Title: Homo sapiens SLC3A1 Amino acid transporter heavy chain SLC3A1

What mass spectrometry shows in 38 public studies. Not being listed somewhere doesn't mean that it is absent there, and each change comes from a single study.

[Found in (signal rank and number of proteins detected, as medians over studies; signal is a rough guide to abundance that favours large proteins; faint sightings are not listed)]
* feces; #180 of 610 (1 study)
* kidney tubulointerstitium; #680 of 6800 (1 study)
* kidney cortex; #970 of 4600 (2 studies, 920 to 1000)
* ileum; #970 of 3500 (1 study)
* 3D intestinal model; #530 of 1100 (1 study)
* kidney; #990 of 3200 (7 studies, 620 to 1400)
* 3D intestinal model (Homo sapiens with Entamoeba histolytica); #650 of 1200 (1 study)
* amniotic fluid; #770 of 1700 (2 studies, 630 to 920)
* kidney tubules; #1300 of 5000 (1 study)
* ileal surface epithelium; #690 of 1100 (1 study)
* jejunal enterocytes; #1700 of 6200 (1 study)
* tubulointerstitium; #800 of 1300 (1 study)
* jejunal mucosa; #1800 of 6400 (1 study)
* terminal ileum; #900 of 1500 (1 study)
* intestine; #1100 of 2200 (1 study)
* feces (microbial community with Homo sapiens); #1100 of 1600 (1 study)
* urine; #1300 of 2100 (2 studies, 1300 to 1400)
* Caco-2 cells (Homo sapiens with Severe acute respiratory syndrome coronavirus 2); #2400 of 5200 (1 study)
* Caco-2 cells; #2700 of 5200 (1 study)
* renal proximal tubular epithelial cells; #3300 of 7500 (1 study)
* renal proximal tubular epithelial cells (Homo sapiens with BK polyomavirus); #3600 of 7500 (1 study)
* SW1463 cells; #4100 of 8600 (1 study)
* hepatocytes; #2900 of 4500 (1 study)
* pancreas; #3700 of 6200 (1 study)

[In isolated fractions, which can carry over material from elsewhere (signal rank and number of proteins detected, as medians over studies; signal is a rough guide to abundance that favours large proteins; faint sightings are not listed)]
* amniotic fluid, extracellular vesicles; #260 of 3400 (3 studies, 95 to 280)
* urine, extracellular vesicles; #620 of 2300 (2 studies, 400 to 850)

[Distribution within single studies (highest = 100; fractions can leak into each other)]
* Caco-2 cells membranes 100

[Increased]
* gefitinib-resistant HCC827/GR vs parental HCC827, in human HCC827 lung adenocarcinoma cells: quantified only in GR resistant (n=3)
* apical-out suspension culture vs Matrigel culture, both in differentiation medium for 6 days, in human jejunal enteroids derived from adult stem cells: 29× (n=4)

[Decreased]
* term vs second trimester gestation, in extracellular vesicles isolated from human amniotic fluid: 56× (n=6)
* ancestral SARS-CoV-2 (3 days) vs UV-inactivated ancestral virus, in human Calu-3 lung adenocarcinoma cells: 1.3× (n=3)
* ancestral SARS-CoV-2 (3 days) vs not infected, in human Calu-3 lung adenocarcinoma cells: 1.4× (n=3)
* alpha variant SARS-CoV-2 (3 days) vs not infected, in human Calu-3 lung adenocarcinoma cells: 1.7× (n=3)
* ancestral SARS-CoV-2 (7 days) vs UV-inactivated ancestral virus, in human Calu-3 lung adenocarcinoma cells: 1.5× (n=3); this study has 2 more such comparisons
* chromophobe renal cell carcinoma tumour vs adjacent healthy kidney tissue, in adjacent non-tumour kidney tissue from patients with chromophobe renal cell carcinoma: quantified only in healthy kidney (n=10)